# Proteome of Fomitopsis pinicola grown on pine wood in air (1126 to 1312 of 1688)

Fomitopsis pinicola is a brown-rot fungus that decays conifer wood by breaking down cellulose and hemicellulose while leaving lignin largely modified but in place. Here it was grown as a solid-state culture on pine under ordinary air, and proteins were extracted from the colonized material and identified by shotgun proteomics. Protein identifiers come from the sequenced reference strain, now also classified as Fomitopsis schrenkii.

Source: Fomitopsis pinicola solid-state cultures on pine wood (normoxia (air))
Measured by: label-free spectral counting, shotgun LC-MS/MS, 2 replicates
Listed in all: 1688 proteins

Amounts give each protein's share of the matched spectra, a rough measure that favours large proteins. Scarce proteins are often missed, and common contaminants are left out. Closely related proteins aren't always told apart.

rank	gene name	protein id	name	amount (ppm)
1126	FOMPIDRAFT_1047392	S8FXR5	BTB domain-containing protein	180
1127	FOMPIDRAFT_1124023	S8FDL3	Dihydroorotate oxidase	180
1128	FOMPIDRAFT_98422	S8EHN2	Ferredoxin reductase-like C-terminal NADP-linked domain-containing protein	180
1129	FOMPIDRAFT_160083	S8E203	J domain-containing protein	180
1130	FOMPIDRAFT_161019	S8EAX0	Glutathione S-transferase C-terminal-like protein	180
1131	FOMPIDRAFT_101707	S8DSM3	galacturonan 1,4-alpha-galacturonidase	180
1132	FOMPIDRAFT_1022378	S8FYU2	AP-3 complex subunit delta	180
1133	FOMPIDRAFT_1046469	S8G0X2	Phosphoglycerate mutase-like protein	180
1134	FOMPIDRAFT_1027555	S8EP52	thioredoxin-dependent peroxiredoxin	180
1135	TIF6	S8EAF1	Eukaryotic translation initiation factor 6	180
1136	FOMPIDRAFT_1165784	S8DYD0	Uncharacterized protein	180
1137	FOMPIDRAFT_1058014	S8FSL2	Phospholipid/glycerol acyltransferase domain-containing protein	180
1138	FOMPIDRAFT_1023978	S8FNS7	peptide-methionine (S)-S-oxide reductase	180
1139	FOMPIDRAFT_1110391	S8ELS9	U1 snRNP protein	180
1140	FOMPIDRAFT_136473	S8DRY2	Electron transfer flavoprotein-ubiquinone oxidoreductase	180
1141	FOMPIDRAFT_1022316	S8EFH4	Gfd2/YDR514C-like C-terminal domain-containing protein	180
1142	FOMPIDRAFT_1155032	S8ETQ1	Pyrroline-5-carboxylate reductase	180
1143	FOMPIDRAFT_1111732	S8G492	Association with the SNF1 complex (ASC) domain-containing protein	180
1144	FOMPIDRAFT_1113854	S8G1U0	CBS domain-containing protein	180
1145	FOMPIDRAFT_1093440	S8FAZ3	Porphobilinogen deaminase	180
1146	FOMPIDRAFT_1037661	S8DZZ1	vesicle-fusing ATPase	180
1147	FOMPIDRAFT_137494	S8E794	NodB homology domain-containing protein	180
1148	FOMPIDRAFT_1021700	S8EL72	WD40 repeat-like protein	180
1149	FOMPIDRAFT_1021894	S8EG97	6-phosphogluconolactonase	180
1150	FOMPIDRAFT_146037	S8F2Q5	NAD-binding protein	180
1151	FOMPIDRAFT_1035210	S8EH28	Uncharacterized protein	180
1152	FOMPIDRAFT_1058579	S8FRB3	TLC domain-containing protein	180
1153	FOMPIDRAFT_1148765	S8E5C5	MI domain-containing protein	180
1154	FOMPIDRAFT_1128153	S8E2U4	Calcofluor white hypersensitive protein	180
1155	FOMPIDRAFT_1122776	S8EAN0	Glutathione S-transferase C-terminal-like protein	180
1156	FOMPIDRAFT_1029683	S8FJW0	DUF453-domain-containing protein	180
1157	FOMPIDRAFT_1035283	S8EHF4	Ras GTPase-activating protein	180
1158	FOMPIDRAFT_1026237	S8DSZ0	J domain-containing protein	180
1159	FOMPIDRAFT_1022379	S8FQ35	non-specific serine/threonine protein kinase	180
1160	FOMPIDRAFT_1131897	S8DR23	PH domain-containing protein	170
1161	FOMPIDRAFT_63021	S8DQ94	Protein MON2 homolog	160
1162	FOMPIDRAFT_1045367	S8FW30	RING-type E3 ubiquitin transferase	160
1163	FOMPIDRAFT_1124674	S8FCI6	SMP-30/Gluconolactonase/LRE-like region domain-containing protein	160
1164	FOMPIDRAFT_1111018	S8G626	Selenoprotein O	160
1165	FOMPIDRAFT_1049266	S8FS07	DUF590-domain-containing protein	160
1166	BNA5	S8EM43	Kynureninase	160
1167	FOMPIDRAFT_1046299	S8FRG4	SnoaL-like domain-containing protein	160
1168	FOMPIDRAFT_1028525	S8EF70	Uncharacterized protein	160
1169	FOMPIDRAFT_1036692	S8E783	Flavin reductase like domain-containing protein	160
1170	FOMPIDRAFT_1138542	S8ETU2	ribose-phosphate diphosphokinase	160
1171	FOMPIDRAFT_1022959	S8FV46	Signal peptidase complex subunit 2	160
1172	FOMPIDRAFT_1045006	S8G691	Succinate dehydrogenase cytochrome b560 subunit	160
1173	FOMPIDRAFT_1142982	S8EEL9	MMS19 nucleotide excision repair protein	160
1174	FOMPIDRAFT_1126369	S8FA66	Peptide N-acetyl-beta-D-glucosaminyl asparaginase amidase A N-terminal domain-containing protein	160
1175	FOMPIDRAFT_1023851	S8FFP8	type I protein arginine methyltransferase	160
1176	FOMPIDRAFT_160922	S8DVJ1	P-loop containing nucleoside triphosphate hydrolase protein	160
1177	FOMPIDRAFT_149899	S8FQX6	SEC7 domain-containing protein	160
1178	FOMPIDRAFT_80925	S8F0M8	adenine phosphoribosyltransferase	160
1179	FOMPIDRAFT_80591	S8FWA8	ATPase V1 complex subunit H	160
1180	FOMPIDRAFT_151657	S8F7H6	Clathrin adaptor mu subunit	160
1181	FOMPIDRAFT_1034256	S8FWT1	Uncharacterized protein	160
1182	FOMPIDRAFT_1024324	S8E1M0	Developmentally regulated GTP-binding protein	160
1183	FOMPIDRAFT_79941	S8DYG7	Uncharacterized protein	160
1184	FOMPIDRAFT_1132669	S8DVZ8	Zn-dependent exopeptidase	160
1185	FOMPIDRAFT_152526	S8E6E8	Mitochondrial escape protein 2	160
1186	FOMPIDRAFT_1062015	S8DWH4	Piwi domain-containing protein	160
1187	FOMPIDRAFT_99756	S8FKY6	GS catalytic domain-containing protein	160
1188	FOMPIDRAFT_1112479	S8EKV0	Cytochrome P450	160
1189	FOMPIDRAFT_162757	S8DP62	Proline dehydrogenase	160
1190	FOMPIDRAFT_1116288	S8EJC1	Cytochrome P450	160
1191	FOMPIDRAFT_1022793	S8EBS2	Peptidase S8/S53 domain-containing protein	160
1192	FOMPIDRAFT_1063152	S8DM60	Peptidase M20 dimerisation domain-containing protein	160
1193	FOMPIDRAFT_1038246	S8DU21	60S ribosomal export protein NMD3	160
1194	FOMPIDRAFT_1160380	S8EC42	Cytochrome P450	160
1195	FOMPIDRAFT_1029409	S8FV12	Protein farnesyltransferase/geranylgeranyltransferase type-1 subunit alpha	160
1196	FOMPIDRAFT_1136078	S8DL47	COP9 signalosome complex subunit 3	160
1197	FOMPIDRAFT_1101889	S8FPW2	Aminoglycoside phosphotransferase domain-containing protein	160
1198	FOMPIDRAFT_1031682	S8E3V1	ArsA/GET3 Anion-transporting ATPase-like domain-containing protein	160
1199	FOMPIDRAFT_1147992	S8E2K2	Replication protein A subunit	160
1200	FOMPIDRAFT_1025510	S8DS64	F-actin-capping protein subunit beta	160
1201	FOMPIDRAFT_1147083	S8E5H6	RNA helicase	160
1202	FOMPIDRAFT_1153495	S8DN30	Intradiol ring-cleavage dioxygenases domain-containing protein	160
1203	FOMPIDRAFT_1026473	S8DJ31	RRM domain-containing protein	160
1204	FOMPIDRAFT_1026044	S8DN50	Cytochrome P450	160
1205	FOMPIDRAFT_1023607	S8FRK0	40S ribosomal protein S12	160
1206	FOMPIDRAFT_1048453	S8EA49	DNA/RNA-binding domain-containing protein	160
1207	FOMPIDRAFT_1154639	S8EPE5	Phospholipid/glycerol acyltransferase domain-containing protein	160
1208	FOMPIDRAFT_1045515	S8EKW2	Multifunctional tryptophan biosynthesis protein	160
1209	FOMPIDRAFT_63286	S8EGC0	Uncharacterized protein	160
1210	FOMPIDRAFT_1114318	S8EM01	isopentenyl-diphosphate Delta-isomerase	160
1211	FOMPIDRAFT_1023287	S8E8Q3	Aldehyde dehydrogenase	160
1212	FOMPIDRAFT_58838	S8FA24	FAD/NAD-binding domain-containing protein	160
1213	FOMPIDRAFT_83840	S8G7G1	Chord-domain-containing protein	160
1214	FOMPIDRAFT_1166653	S8DVZ4	Rap-GAP domain-containing protein	160
1215	FOMPIDRAFT_1045800	S8FTI5	Amidase domain-containing protein	160
1216	FOMPIDRAFT_49117	S8EHP2	Diphthine--ammonia ligase	150
1217	FOMPIDRAFT_1023393	S8FI08	Peptide-methionine (R)-S-oxide reductase	150
1218	FOMPIDRAFT_1034659	S8EM84	Mitochondrial carrier	150
1219	FOMPIDRAFT_1046382	S8EFQ3	LCCL domain-containing protein	150
1220	FOMPIDRAFT_1025588	S8DRI2	COX15-CtaA-domain-containing protein	150
1221	FOMPIDRAFT_1036614	S8E782	AB hydrolase-1 domain-containing protein	140
1222	FOMPIDRAFT_1154771	S8ET30	Ubiquitin thioesterase OTU	140
1223	FOMPIDRAFT_1044069	S8EWD5	allantoinase	140
1224	FOMPIDRAFT_50119	S8DTY1	Uncharacterized protein	140
1225	FOMPIDRAFT_1169587	S8DTJ1	Formin binding protein	140
1226	FOMPIDRAFT_1132798	S8F0F5	Translocation protein SEC62	140
1227	FOMPIDRAFT_67083	S8EI81	Dolichol-phosphate mannosyltransferase subunit 1	140
1228	FOMPIDRAFT_136826	S8G442	Transmembrane 9 superfamily member	140
1229	FOMPIDRAFT_148453	S8FW20	Phosphatidate cytidylyltransferase, mitochondrial	140
1230	FOMPIDRAFT_71065	S8DQ55	Dolichyl-phosphate-mannose--protein mannosyltransferase	140
1231	MRI1	S8DYY0	Methylthioribose-1-phosphate isomerase	140
1232	FOMPIDRAFT_1021769	S8G2F5	Uncharacterized protein	140
1233	FOMPIDRAFT_1021196	S8FYI4	CDP-diacylglycerol--inositol 3-phosphatidyltransferase	140
1234	FOMPIDRAFT_1024135	S8FMZ4	non-specific serine/threonine protein kinase	140
1235	FOMPIDRAFT_1117084	S8EDI9	Thymidylate kinase	140
1236	FOMPIDRAFT_1050281	S8E3L7	RRM domain-containing protein	140
1237	FOMPIDRAFT_1022332	S8EHU9	Translationally-controlled tumor protein homolog	140
1238	CIA1	S8DXS6	Probable cytosolic iron-sulfur protein assembly protein 1	140
1239	FOMPIDRAFT_1035677	S8EDJ8	VPS9 domain-containing protein	140
1240	FOMPIDRAFT_162664	S8EWA9	Adenylosuccinate synthetase	140
1241	FOMPIDRAFT_1109036	S8E4E2	MYND-type domain-containing protein	140
1242	FOMPIDRAFT_1021944	S8ELS7	GST N-terminal domain-containing protein	140
1243	FOMPIDRAFT_1030248	S8FRC0	Sin3 associated polypeptide p18	140
1244	FOMPIDRAFT_140739	S8FG31	Glycosyltransferase family 8 protein	140
1245	FOMPIDRAFT_1022122	S8EIB8	AAA+ ATPase domain-containing protein	140
1246	FOMPIDRAFT_1033370	S8DP86	Aldehyde dehydrogenase	140
1247	FOMPIDRAFT_1063443	S8DLV3	PH domain-containing protein	140
1248	FOMPIDRAFT_161615	S8E647	RING-CH-type domain-containing protein	140
1249	FOMPIDRAFT_1153922	S8EV47	GOLD domain-containing protein	140
1250	FOMPIDRAFT_151051	S8FUX8	Glycoside hydrolase family 5 C-terminal domain-containing protein	140
1251	FOMPIDRAFT_92899	S8F2Y1	NAD-binding protein	140
1252	FOMPIDRAFT_128300	S8DTV9	tripeptidyl-peptidase II	140
1253	FOMPIDRAFT_1130263	S8DVA5	AMP deaminase	140
1254	FOMPIDRAFT_139326	S8EUB9	NAD-binding protein	140
1255	FOMPIDRAFT_1165733	S8E0F9	VHS domain-containing protein	140
1256	FOMPIDRAFT_1159806	S8EHM6	RNA helicase	140
1257	FOMPIDRAFT_1111610	S8EIY5	Delta(14)-sterol reductase ERG24	140
1258	FOMPIDRAFT_1162518	S8FRB1	UBC core domain-containing protein	140
1259	FOMPIDRAFT_1138569	S8EQW9	Endonuclease	140
1260	FOMPIDRAFT_1162636	S8FHJ5	Vacuolar protein sorting-associated protein 41	130
1261	FOMPIDRAFT_1023440	S8E8Z4	MTHFR SAM-binding regulatory domain-containing protein	130
1262	FOMPIDRAFT_80560	S8FGK1	Nephrocystin 3-like N-terminal domain-containing protein	130
1263	FOMPIDRAFT_1029582	S8FK28	Uncharacterized protein	130
1264	FOMPIDRAFT_1142932	S8EEJ6	CNH-domain-containing protein	130
1265	FOMPIDRAFT_1034965	S8EJE9	Mitochondrial pyruvate carrier	130
1266	FOMPIDRAFT_1031336	S8FAL3	Stealth protein CR3 conserved region 3 domain-containing protein	130
1267	FOMPIDRAFT_1038849	S8F684	Alpha-aminoadipate reductase	130
1268	FOMPIDRAFT_128789	S8FN86	L-2-hydroxyglutarate dehydrogenase, mitochondrial	130
1269	FOMPIDRAFT_1127661	S8E339	RRM domain-containing protein	130
1270	FOMPIDRAFT_1027684	S8EPP7	Uncharacterized protein	130
1271	FOMPIDRAFT_139737	S8FRP2	TPPC8 C-terminal Ig-like domain-containing protein	130
1272	FOMPIDRAFT_1024413	S8FL39	NECAP PHear domain-containing protein	130
1273	FOMPIDRAFT_1034576	S8G3P4	PPM-type phosphatase domain-containing protein	130
1274	FOMPIDRAFT_66736	S8F7V8	non-specific serine/threonine protein kinase	130
1275	FOMPIDRAFT_1025420	S8DUR2	Ras-domain-containing protein	130
1276	FOMPIDRAFT_1038971	S8DRS0	Asteroid domain-containing protein	130
1277	FOMPIDRAFT_1128548	S8F721	WD40 repeat-like protein	130
1278	FOMPIDRAFT_157524	S8E5T4	Multifunctional tryptophan biosynthesis protein	130
1279	FOMPIDRAFT_1046002	S8EI00	PWWP domain-containing protein	130
1280	FOMPIDRAFT_1122408	S8E643	6-phosphogluconate dehydrogenase C-terminal domain-like protein	130
1281	FOMPIDRAFT_1061802	S8F7C0	Uncharacterized protein	130
1282	FOMPIDRAFT_95373	S8FFM9	Phosphoribosylformylglycinamidine synthase	130
1283	FOMPIDRAFT_1122273	S8EB72	BPL/LPL catalytic domain-containing protein	130
1284	FOMPIDRAFT_1022169	S8G193	Cytochrome P450	130
1285	FOMPIDRAFT_1025191	S8FF04	Ubiquitin-like domain-containing protein	130
1286	FOMPIDRAFT_1031532	S8E0R5	Actin cytoskeleton-regulatory complex protein PAN1	130
1287	FOMPIDRAFT_1034979	S8EGZ0	Pre-mRNA-processing factor 17	130
1288	FOMPIDRAFT_1024892	S8FHH6	Malic enzyme	130
1289	FOMPIDRAFT_150709	S8DTQ1	Acetyl-CoA synthetase-like protein	130
1290	FOMPIDRAFT_1110649	S8ETT1	DNA polymerase V	130
1291	FOMPIDRAFT_1051112	S8E120	tripeptidyl-peptidase II	130
1292	FOMPIDRAFT_1024083	S8E352	CS domain-containing protein	130
1293	FOMPIDRAFT_1024448	S8E115	Delta(24(24(1)))-sterol reductase	130
1294	FOMPIDRAFT_1136959	S8DNV3	Pkinase-domain-containing protein	130
1295	FOMPIDRAFT_1036013	S8EA96	DUF302 domain-containing protein	130
1296	FOMPIDRAFT_1031985	S8F700	histidinol-phosphate transaminase	130
1297	FOMPIDRAFT_1030434	S8FFW5	P-loop containing nucleoside triphosphate hydrolase protein	130
1298	FOMPIDRAFT_1030002	S8E9L3	Histone H2A	130
1299	FOMPIDRAFT_1023988	S8FEU7	Ser-Thr-rich glycosyl-phosphatidyl-inositol-anchored membrane family-domain-containing protein	130
1300	FOMPIDRAFT_1118223	S8FM56	Acetyl-CoA synthetase-like protein	130
1301	FOMPIDRAFT_1160973	S8FK14	Pre-mRNA-splicing factor CEF1	130
1302	FOMPIDRAFT_1111941	S8EQJ2	tRNA-binding domain-containing protein	130
1303	FOMPIDRAFT_1024765	S8E4G4	Superoxide dismutase	130
1304	FOMPIDRAFT_1129505	S8FEN7	orotate phosphoribosyltransferase	130
1305	FOMPIDRAFT_1023350	S8E8B7	Phosphatidylinositol transfer protein SFH5	130
1306	FOMPIDRAFT_1118290	S8EC37	Isomerase YbhE	130
1307	FOMPIDRAFT_1017379	S8FB53	Amidohydrolase 3 domain-containing protein	130
1308	FOMPIDRAFT_1166237	S8DXJ3	Serine/threonine-protein phosphatase	130
1309	FOMPIDRAFT_1124769	S8E3B3	Adenylosuccinate lyase	130
1310	FOMPIDRAFT_1051135	S8E141	Defective in cullin neddylation protein	130
1311	PAC1	S8G1B5	Nuclear distribution protein PAC1	130
1312	FOMPIDRAFT_1040358	S8FQQ5	Nicotinate-nucleotide pyrophosphorylase [carboxylating]	130